**Plasmodium falciparum PF3D7_0422100 (Transmembrane emp24 domain-containing protein, putative)**

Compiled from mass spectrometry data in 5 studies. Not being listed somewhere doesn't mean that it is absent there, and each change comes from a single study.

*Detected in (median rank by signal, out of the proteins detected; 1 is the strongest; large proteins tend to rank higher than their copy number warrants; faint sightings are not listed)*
gametocytes  no. 380 of 4300 (1 study)
cultured cells  no. 850 of 3800 (2 studies, 630 to 1100)
stage V gametocytes  no. 680 of 2300 (1 study)
asexual blood stage (Plasmodium falciparum with Homo sapiens)  no. 1500 of 5900 (1 study)
cultured cells (Plasmodium falciparum with Homo sapiens)  no. 1000 of 2500 (1 study)